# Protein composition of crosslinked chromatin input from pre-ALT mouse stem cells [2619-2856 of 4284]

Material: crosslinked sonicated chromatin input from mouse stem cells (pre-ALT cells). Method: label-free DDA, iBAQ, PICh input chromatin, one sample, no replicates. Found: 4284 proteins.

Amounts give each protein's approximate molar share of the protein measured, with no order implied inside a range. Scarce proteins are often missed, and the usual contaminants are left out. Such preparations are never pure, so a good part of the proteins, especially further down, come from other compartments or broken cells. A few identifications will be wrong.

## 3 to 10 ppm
  Aatf, Protein AATF [Q9JKX4]	usual location: nucleus and nucleolus
  Acad11, Acyl-CoA dehydrogenase family member 11 [Q80XL6]	usual location: peroxisome and mitochondrion
  Acad8, Isobutyryl-CoA dehydrogenase, mitochondrial [Q9D7B6]	usual location: mitochondrion
  Acsf3, Malonate--CoA ligase ACSF3, mitochondrial [Q3URE1]	usual location: mitochondrion
  Adat1, tRNA-specific adenosine deaminase 1 [Q9JHI2]
  Adnp, Activity-dependent neuroprotector homeobox protein [Q9Z103]	usual location: nucleus and chromosome
  Agfg1, Arf-GAP domain and FG repeat-containing protein 1 [Q8K2K6]	usual location: nucleus and cytoplasmic vesicle
  Ahsa2, Activator of 90 kDa heat shock protein ATPase homolog 2 [Q8N9S3]
  Amacr, Alpha-methylacyl-CoA racemase [O09174]	usual location: peroxisome and mitochondrion
  Ankfy1, Rabankyrin-5 [Q810B6]	usual location: cytoplasm and endosome membrane
  Araf, Serine/threonine-protein kinase A-Raf [P04627]
  Arfip1, Arfaptin-1 [G5E8V9]	usual location: Golgi
  As3mt, Arsenite methyltransferase [Q91WU5]	usual location: cytoplasm and cytosol
  Ascc1, Activating signal cointegrator 1 complex subunit 1 [Q9D8Z1]	usual location: nucleus
  Atp13a1, Endoplasmic reticulum transmembrane helix translocase [Q9EPE9]	usual location: endoplasmic reticulum
  Atxn2, Ataxin-2 [O70305]	usual location: cytoplasm
  Atxn3, Ataxin-3 [Q9CVD2]	usual location: nucleus and lysosome
  Aven, Cell death regulator Aven [Q9D9K3]	usual location: endomembrane system
  Babam1, BRISC and BRCA1-A complex member 1 [Q3UI43]	usual location: cytoplasm and nucleus
  Basp1, Brain acid soluble protein 1 [Q91XV3]	usual location: cell membrane and cell projection
  Bcam, Basal cell adhesion molecule [Q9R069]	usual location: cell membrane
  Bckdk, Branched-chain alpha-ketoacid dehydrogenase kinase [O55028]	usual location: mitochondrion
  Bdh1, D-beta-hydroxybutyrate dehydrogenase, mitochondrial [Q80XN0]	usual location: mitochondrion
  Bloc1s1, Biogenesis of lysosome-related organelles complex 1 subunit 1 [O55102]	usual location: mitochondrion and cytoplasm
  Brox, BRO1 domain-containing protein BROX [Q8K2Q7]	usual location: nucleus
  Cbs, Cystathionine beta-synthase [Q91WT9]	usual location: cytoplasm and nucleus
  Ccnb2, G2/mitotic-specific cyclin-B2 [P30276]
  Cdca3, Cell division cycle-associated protein 3 [Q99M54]	usual location: cytoplasm and cytosol
  Cds2, Phosphatidate cytidylyltransferase 2 [Q99L43]	usual location: endoplasmic reticulum
  Chd1, Chromodomain-helicase-DNA-binding protein 1 [P40201]	usual location: nucleus and cytoplasm
  Chd1l, Chromodomain-helicase-DNA-binding protein 1-like [Q9CXF7]	usual location: nucleus and chromosome
  Chd8, Chromodomain-helicase-DNA-binding protein 8 [Q09XV5]	usual location: nucleus
  Chtf18, Chromosome transmission fidelity protein 18 homolog [Q8BIW9]	usual location: nucleus
  Cmas, N-acylneuraminate cytidylyltransferase [Q99KK2]	usual location: nucleus
  Cmtr1, Cap-specific mRNA (nucleoside-2'-O-)-methyltransferase 1 [Q9DBC3]	usual location: nucleus
  Cnot3, CCR4-NOT transcription complex subunit 3 [Q8K0V4]	usual location: nucleus and cytoplasm
  Cnot7, CCR4-NOT transcription complex subunit 7 [Q60809]	usual location: nucleus and cytoplasm
  Cnp, 2',3'-cyclic-nucleotide 3'-phosphodiesterase [P16330]	usual location: membrane and melanosome
  Coa7, Cytochrome c oxidase assembly factor 7 [Q921H9]	usual location: mitochondrion
  Coprs, Coordinator of PRMT5 and differentiation stimulator [Q9CQ13]	usual location: nucleus
  Ctcf, Transcriptional repressor CTCF [Q61164]	usual location: nucleus and nucleoplasm
  Cwf19l2, CWF19-like protein 2 [Q8BG79]
  Dck, Deoxycytidine kinase [P43346]	usual location: nucleus
  Dcp1a, mRNA-decapping enzyme 1A [Q91YD3]	usual location: cytoplasm and p-body
  Ddx49, Probable ATP-dependent RNA helicase DDX49 [Q4FZF3]	usual location: nucleus and nucleolus
  Ddx52, Probable ATP-dependent RNA helicase DDX52 [Q8K301]	usual location: nucleus and nucleolus
  Dhcr7, 7-dehydrocholesterol reductase [O88455]	usual location: endoplasmic reticulum
  Dhx36, ATP-dependent DNA/RNA helicase DHX36 [Q8VHK9]	usual location: nucleus and cytoplasm
  Dicer1, Endoribonuclease Dicer [Q8R418]	usual location: cytoplasm
  Dmap1, DNA methyltransferase 1-associated protein 1 [Q9JI44]	usual location: nucleus and cytoplasm
  Dmtn, Dematin [Q9WV69]	usual location: cytoplasm and cytosol
  Dnaaf5, Dynein axonemal assembly factor 5 [B9EJR8]	usual location: cytoplasm and cytoplasmic granule
  Dnm2, Dynamin-2 [P39054]	usual location: cytoplasm and cytoskeleton
  Dohh, Deoxyhypusine hydroxylase [Q99LN9]
  Dusp3, Dual specificity protein phosphatase 3 [Q9D7X3]	usual location: nucleus and cytoplasm
  Dync1li2, Cytoplasmic dynein 1 light intermediate chain 2 [Q6PDL0]	usual location: cytoplasm and cytoskeleton
  Eapp, E2F-associated phosphoprotein [Q5BU09]	usual location: cytoplasm and nucleus
  Ears2, Nondiscriminating glutamyl-tRNA synthetase EARS2, mitochondrial [Q9CXJ1]	usual location: mitochondrion
  Endog, Endonuclease G, mitochondrial [O08600]	usual location: mitochondrion
  Eno3, Beta-enolase [P21550]	usual location: cytoplasm
  Ep300, Histone acetyltransferase p300 [B2RWS6]	usual location: cytoplasm and nucleus
  Ephx1, Epoxide hydrolase 1 [Q9D379]	usual location: microsome membrane and endoplasmic reticulum
  Erc1, ELKS/Rab6-interacting/CAST family member 1 [Q99MI1]	usual location: cytoplasm and cytoskeleton
  Ercc6l, DNA excision repair protein ERCC-6-like [Q8BHK9]	usual location: chromosome and centromere
  Ergic3, Endoplasmic reticulum-Golgi intermediate compartment protein 3 [Q9CQE7]	usual location: endoplasmic reticulum and Golgi
  Espl1, Separin [P60330]	usual location: cytoplasm and nucleus
  Exoc5, Exocyst complex component 5 [Q3TPX4]	usual location: cytoplasm and midbody
  Exosc10, Exosome complex component 10 [P56960]	usual location: cytoplasm and nucleus
  Fam133b, Protein FAM133B [Q9CVI2]
  Fbxo38, F-box only protein 38 [Q8BMI0]	usual location: cytoplasm and cytosol
  Fhl3, Four and a half LIM domains protein 3 [Q9R059]	usual location: nucleus and cytoplasm
  Flii, Protein flightless-1 homolog [Q9JJ28]	usual location: nucleus and cytoplasm
  Fra10ac1, Protein FRA10AC1 homolog [Q8BP78]	usual location: nucleus
  Fsaf1, 40S small subunit processome assembly factor 1 [Q8CIL4]	usual location: chromosome and nucleus
  Gaa, Lysosomal alpha-glucosidase [P70699]	usual location: lysosome
  Gatad2b, Transcriptional repressor p66-beta [Q8VHR5]	usual location: nucleus and chromosome
  Gbp1, Guanylate-binding protein 1 [Q01514]	usual location: cytoplasmic vesicle membrane and Golgi
  Gbp2, Guanylate-binding protein 2 [Q9Z0E6]	usual location: cytoplasmic vesicle membrane and Golgi
  Gclc, Glutamate--cysteine ligase catalytic subunit [P97494]
  Gemin6, Gem-associated protein 6 [Q9CX53]	usual location: nucleus and nucleoplasm
  Gemin7, Gem-associated protein 7 [Q9CWY4]	usual location: nucleus and nucleoplasm
  Ghitm, Growth hormone-inducible transmembrane protein [Q91VC9]	usual location: mitochondrion
  Golga2, Golgin subfamily A member 2 [Q921M4]	usual location: Golgi and endoplasmic reticulum
  Gopc, Golgi-associated PDZ and coiled-coil motif-containing protein [Q8BH60]	usual location: cytoplasm and Golgi
  Gpa33, Cell surface A33 antigen [Q9JKA5]	usual location: membrane
  Grb7, Growth factor receptor-bound protein 7 [Q03160]	usual location: cytoplasm and cell projection
  Gstm3/Gstm6, Glutathione S-transferase Mu 3 [P19639]	usual location: cytoplasm
  Haus6, HAUS augmin-like complex, subunit 6 [Q6NV99]
  Hbs1l, HBS1-like protein [Q69ZS7]	usual location: cytoplasm
  Hccs, Holocytochrome c-type synthase [P53702]	usual location: mitochondrion and membrane
  Herc4, Probable E3 ubiquitin-protein ligase HERC4 [Q6PAV2]	usual location: cytoplasm and cytosol
  Hmg20a, High mobility group protein 20A [Q9DC33]	usual location: nucleus
  Ifrd2, Interferon-related developmental regulator 2 [Q9D8U0]
  Ilk, Scaffold protein ILK [O55222]	usual location: cell junction and focal adhesion
  Ints1, Integrator complex subunit 1 [Q6P4S8]	usual location: nucleus
  Irf2bp2, Interferon regulatory factor 2-binding protein 2 [E9Q1P8]	usual location: cytoplasm and nucleus
  Isg20l2, Interferon-stimulated 20 kDa exonuclease-like 2 [Q3U1G5]	usual location: nucleus and nucleolus
  Itga6, Integrin alpha-6 [Q61739]	usual location: cell membrane
  Ivns1abp, Influenza virus NS1A-binding protein homolog [Q920Q8]	usual location: cytoplasm and cytoskeleton
  Katna1, Katanin p60 ATPase-containing subunit A1 [Q9WV86]	usual location: cytoplasm and midbody
  Kdm3a, Lysine-specific demethylase 3A [Q6PCM1]	usual location: cytoplasm and nucleus
  Kdm5c, Lysine-specific demethylase 5C [P41230]	usual location: nucleus
  Kif20a, Kinesin-like protein KIF20A [P97329]	usual location: Golgi and cytoplasm
  Kif20b, Kinesin-like protein KIF20B [Q80WE4]	usual location: nucleus and cytoplasm
  Kif23, Kinesin-like protein KIF23 [E9Q5G3]	usual location: nucleus and cytoplasm
  Klc2, Kinesin light chain 2 [O88448]	usual location: cytoplasm and cytoskeleton
  Klc4, Kinesin light chain 4 [Q9DBS5]	usual location: cytoplasm and cytoskeleton
  Klhl13/Klhl9, Kelch-like protein 13 [Q80TF4]
  Kpna4, Importin subunit alpha-3 [O35343]	usual location: cytoplasm and nucleus
  Leng8, Leukocyte receptor cluster member 8 homolog [Q8CBY3]
  Leo1, RNA polymerase-associated protein LEO1 [Q5XJE5]	usual location: nucleus
  Llgl2, LLGL scribble cell polarity complex component 2 [Q3TJ91]	usual location: cytoplasm
  Lpcat3, Lysophospholipid acyltransferase 5 [Q91V01]	usual location: endoplasmic reticulum
  Lrrfip2, Leucine-rich repeat flightless-interacting protein 2 [Q91WK0]
  Lsm14b, Protein LSM14 homolog B [Q8CGC4]	usual location: cytoplasm and cytoplasmic ribonucleoprotein granule
  Ltn1, E3 ubiquitin-protein ligase listerin [Q6A009]	usual location: cytoplasm and cytosol
  Mapre2, Microtubule-associated protein RP/EB family member 2 [Q8R001]	usual location: cytoplasm and cytoskeleton
  Mavs, Mitochondrial antiviral-signaling protein [Q8VCF0]	usual location: mitochondrion and peroxisome
  Med25, Mediator of RNA polymerase II transcription subunit 25 [Q8VCB2]	usual location: nucleus
  Med29, Mediator of RNA polymerase II transcription subunit 29 [Q9DB91]	usual location: nucleus
  Med30, Mediator of RNA polymerase II transcription subunit 30 [Q9CQI9]	usual location: nucleus
  Memo1, Protein MEMO1 [Q91VH6]
  Metap1, Methionine aminopeptidase 1 [Q8BP48]	usual location: cytoplasm
  Metap2, Methionine aminopeptidase 2 [O08663]	usual location: cytoplasm
  Mettl16, RNA N(6)-adenosine-methyltransferase METTL16 [Q9CQG2]	usual location: nucleus and cytoplasm
  Mipep, Mitochondrial intermediate peptidase [A6H611]	usual location: mitochondrion
  Mocs3, Adenylyltransferase and sulfurtransferase MOCS3 [A2BDX3]	usual location: cytoplasm and cytosol
  Mrpl30, Large ribosomal subunit protein uL30m [Q9D7N6]	usual location: mitochondrion
  Mrpl47, Large ribosomal subunit protein uL29m [Q8K2Y7]	usual location: mitochondrion
  Mta1, Metastasis-associated protein MTA1 [Q8K4B0]	usual location: nucleus and cytoplasm
  Mtmr7, Phosphatidylinositol-3-phosphate phosphatase MTMR7 [Q9Z2C9]	usual location: cytoplasm and endomembrane system
  Mtor, Serine/threonine-protein kinase mTOR [Q9JLN9]	usual location: lysosome and endoplasmic reticulum
  Mtss1, Protein MTSS 1 [Q8R1S4]	usual location: cytoplasm and cytoskeleton
  Myd88, Myeloid differentiation primary response protein MyD88 [P22366]	usual location: cytoplasm and nucleus
  Naa30, N-alpha-acetyltransferase 30 [Q8CES0]	usual location: cytoplasm and nucleus
  Nbn, Nibrin [Q9R207]	usual location: nucleus and chromosome
  Nccrp1, F-box only protein 50 [G3X9C2]	usual location: cytoplasm
  Ndrg1, Protein NDRG1 [Q62433]	usual location: cytoplasm and cytosol
  Ndufaf7, Protein arginine methyltransferase NDUFAF7, mitochondrial [Q9CWG8]	usual location: mitochondrion
  Nid2, Nidogen-2 [O88322]	usual location: secreted and extracellular space
  Nme7, Nucleoside diphosphate kinase homolog 7 [Q9QXL8]	usual location: cytoplasm and cytoskeleton
  Nmt2, Glycylpeptide N-tetradecanoyltransferase 2 [O70311]	usual location: cytoplasm and membrane
  Nr0b1, Nuclear receptor subfamily 0 group B member 1 [Q61066]	usual location: nucleus and cytoplasm
  Nsmce2, E3 SUMO-protein ligase NSE2 [Q91VT1]	usual location: nucleus and chromosome
  Nsrp1, Nuclear speckle splicing regulatory protein 1 [Q5NCR9]	usual location: nucleus
  Oard1, ADP-ribose glycohydrolase OARD1 [Q8R5F3]	usual location: nucleus and nucleoplasm
  Orc4, Origin recognition complex subunit 4 [O88708]	usual location: nucleus
  Orc5, Origin recognition complex subunit 5 [Q9WUV0]	usual location: nucleus and chromosome
  Pafah1b3, Platelet-activating factor acetylhydrolase IB subunit alpha1 [Q61205]	usual location: cytoplasm
  Patl1, Protein PAT1 homolog 1 [Q3TC46]	usual location: cytoplasm and p-body
  Pdk1, [Pyruvate dehydrogenase (acetyl-transferring)] kinase isozyme 1, mitochondrial [Q8BFP9]	usual location: mitochondrion
  Pex13, Peroxisomal membrane protein PEX13 [Q9D0K1]	usual location: peroxisome
  Pgm3, Phosphoacetylglucosamine mutase [Q9CYR6]
  Pisd, Phosphatidylserine decarboxylase proenzyme, mitochondrial [Q8BSF4]	usual location: mitochondrion and cytoplasm
  Pkn2, Serine/threonine-protein kinase N2 [Q8BWW9]	usual location: cytoplasm and nucleus
  Plcg1, 1-phosphatidylinositol 4,5-bisphosphate phosphodiesterase gamma-1 [Q62077]	usual location: cell projection and lamellipodium
  Pmm2, Phosphomannomutase 2 [Q9Z2M7]	usual location: cytoplasm
  Polr2j, DNA-directed RNA polymerase II subunit RPB11 [O08740]	usual location: nucleus
  Polr3h, DNA-directed RNA polymerase III subunit RPC8 [Q9D2C6]	usual location: nucleus
  Pop4, Ribonuclease P protein subunit p29 [Q9CR08]	usual location: nucleus and nucleolus
  Pqbp1, Polyglutamine-binding protein 1 [Q91VJ5]	usual location: nucleus and cytoplasmic granule
  Prkci, Protein kinase C iota type [Q62074]	usual location: cytoplasm and membrane
  Ptcd2, Pentatricopeptide repeat-containing protein 2, mitochondrial [Q8R3K3]	usual location: mitochondrion
  Ptpn6, Tyrosine-protein phosphatase non-receptor type 6 [P29351]	usual location: cytoplasm and nucleus
  Pus10, tRNA pseudouridine synthase Pus10 [Q9D3U0]	usual location: nucleus and cytoplasm
  Pycr1, Pyrroline-5-carboxylate reductase 1, mitochondrial [Q922W5]	usual location: mitochondrion
  Q8VCE4, Uncharacterized protein C9orf40 homolog
  Rab5b, Ras-related protein Rab-5B [P61021]	usual location: cell membrane and early endosome membrane
  Rabep1, Rab GTPase-binding effector protein 1 [O35551]	usual location: cytoplasm and early endosome
  Rad23a, UV excision repair protein RAD23 homolog A [P54726]	usual location: nucleus
  Raf1, RAF proto-oncogene serine/threonine-protein kinase [Q99N57]	usual location: cytoplasm and cell membrane
  Ranbp17, Ran-binding protein 17 [Q99NF8]	usual location: cytoplasm and nucleus
  Rcn3, Reticulocalbin-3 [Q8BH97]	usual location: endoplasmic reticulum
  Rcor2, REST corepressor 2 [Q8C796]	usual location: nucleus
  Renbp, N-acylglucosamine 2-epimerase [P82343]
  Riok1, Serine/threonine-protein kinase RIO1 [Q922Q2]	usual location: cytoplasm and cytosol
  Rnaseh1, Ribonuclease H1 [O70338]	usual location: cytoplasm
  Rnaseh2c, Ribonuclease H2 subunit C [Q9CQ18]	usual location: nucleus
  Rnpep, Aminopeptidase B [Q8VCT3]	usual location: secreted
  Rprd1a, Regulation of nuclear pre-mRNA domain-containing protein 1A [Q8VDS4]	usual location: nucleus
  Scyl2, SCY1-like protein 2 [Q8CFE4]	usual location: cytoplasmic vesicle and clathrin-coated vesicle
  Sec14l1, SEC14-like protein 1 [A8Y5H7]	usual location: cytoplasm and Golgi
  Sec63, Translocation protein SEC63 homolog [Q8VHE0]	usual location: endoplasmic reticulum
  Senp1, Sentrin-specific protease 1 [P59110]	usual location: nucleus and cytoplasm
  Sephs2, Selenide, water dikinase 2 [P97364]
  Setd3, Actin-histidine N-methyltransferase [Q91WC0]	usual location: cytoplasm and nucleus
  Setd6, N-lysine methyltransferase SETD6 [Q9CWY3]	usual location: nucleus
  Sgpl1, Sphingosine-1-phosphate lyase 1 [Q8R0X7]	usual location: endoplasmic reticulum
  Slmap, Sarcolemmal membrane-associated protein [Q3URD3]	usual location: cell membrane and sarcolemma
  Sltm, SAFB-like transcription modulator [Q8CH25]	usual location: nucleus
  Smad2, Mothers against decapentaplegic homolog 2 [Q62432]	usual location: cytoplasm and nucleus
  Snx1, Sorting nexin-1 [Q9WV80]	usual location: endosome membrane and Golgi
  Specc1, Cytospin-B [Q5SXY1]	usual location: nucleus and membrane
  Srfbp1, Serum response factor-binding protein 1 [Q9CZ91]	usual location: cytoplasm and perinuclear region
  Stag1, Cohesin subunit SA-1 [Q9D3E6]	usual location: nucleus and chromosome
  Stk26, Serine/threonine-protein kinase 26 [Q99JT2]	usual location: cytoplasm and Golgi
  Stk38, Serine/threonine-protein kinase 38 [Q91VJ4]	usual location: nucleus and cytoplasm
  Stx6, Syntaxin-6 [Q9JKK1]	usual location: Golgi and recycling endosome membrane
  Szrd1, SUZ RNA-binding domain-containing [Q6NXN1]
  Taf6l, TAF6-like RNA polymerase II p300/CBP-associated factor-associated factor 65 kDa subunit 6L [Q8R2K4]	usual location: nucleus
  Taf8, Transcription initiation factor TFIID subunit 8 [Q9EQH4]	usual location: nucleus and cytoplasm
  Tbcc, Tubulin-specific chaperone C [Q8VCN9]	usual location: cytoplasm
  Tdp2, Tyrosyl-DNA phosphodiesterase 2 [Q9JJX7]	usual location: nucleus and pml body
  Thoc1, THO complex subunit 1 [Q8R3N6]	usual location: nucleus and nucleoplasm
  Thoc2, THO complex subunit 2 [B1AZI6]	usual location: nucleus and cytoplasm
  Thoc3, THO complex subunit 3 [Q8VE80]	usual location: nucleus
  Thoc5, THO complex subunit 5 homolog [Q8BKT7]	usual location: nucleus and cytoplasm
  Timmdc1, Complex I assembly factor TIMMDC1, mitochondrial [Q8BUY5]	usual location: mitochondrion
  Tk1, Thymidine kinase, cytosolic [P04184]	usual location: cytoplasm
  Tle3, Transducin-like enhancer protein 3 [Q08122]	usual location: nucleus
  Toe1, Target of EGR1 protein 1 [Q9D2E2]	usual location: nucleus and nucleolus
  Tpmt, Thiopurine S-methyltransferase [O55060]	usual location: cytoplasm
  Trmt10c, tRNA methyltransferase 10 homolog C [Q3UFY8]	usual location: mitochondrion
  Trmt1l, tRNA (guanine(27)-N(2))-dimethyltransferase [A2RSY6]	usual location: nucleus and nucleolus
  Tro, Melanoma-associated antigen D1 [Q6DIC6]
  Tst, Thiosulfate sulfurtransferase [P52196]	usual location: mitochondrion
  Ttc33, Tetratricopeptide repeat protein 33 [Q9D6K7]
  Ttc39b, Tetratricopeptide repeat protein 39B [Q8BYY4]
  Ube2s, Ubiquitin-conjugating enzyme E2 S [Q921J4]
  Ubr5, E3 ubiquitin-protein ligase UBR5 [Q80TP3]	usual location: nucleus and cytoplasm
  Ufsp2, Ufm1-specific protease 2 [Q99K23]	usual location: endoplasmic reticulum and cytoplasm
  Unc45a, Protein unc-45 homolog A [Q99KD5]	usual location: cytoplasm and perinuclear region
  Use1, Vesicle transport protein USE1 [Q9CQ56]	usual location: endoplasmic reticulum
  Vrk2, Serine/threonine-protein kinase VRK2 [Q8BN21]	usual location: cytoplasm and endoplasmic reticulum
  Wdr37, WD repeat-containing protein 37 [Q8CBE3]	usual location: cytoplasm and nucleus
  Wdr48, WD repeat-containing protein 48 [Q8BH57]	usual location: nucleus and cytoplasm
  Wdr6, tRNA (34-2'-O)-methyltransferase regulator WDR6 [Q99ME2]	usual location: cytoplasm
  Wdr74, WD repeat-containing protein 74 [Q8VCG3]	usual location: nucleus and nucleolus
  Wipi2, WD repeat domain phosphoinositide-interacting protein 2 [Q80W47]	usual location: preautophagosomal structure membrane
  Zc3h10, Zinc finger CCCH domain-containing protein 10 [Q8R205]	usual location: nucleus
  Zc3h7b, Zinc finger CCCH type containing 7B [F8VPP8]
  Zcchc8, Zinc finger CCHC domain-containing protein 8 [Q9CYA6]	usual location: nucleus and nucleoplasm
  Zfp984, Zinc finger protein 984 [A2A7A2]
  Zmat3, Zinc finger matrin-type protein 3 [O54836]	usual location: nucleus and nucleolus
  Zmym2, Zinc finger MYM-type protein 2 [Q9CU65]	usual location: nucleus
  Zmym4, Zinc finger MYM-type protein 4 [A2A791]
  Znf511, Zinc finger protein 511 [Q6P0X2]	usual location: nucleus
  Zwilch, Protein zwilch homolog [Q8R060]	usual location: chromosome and centromere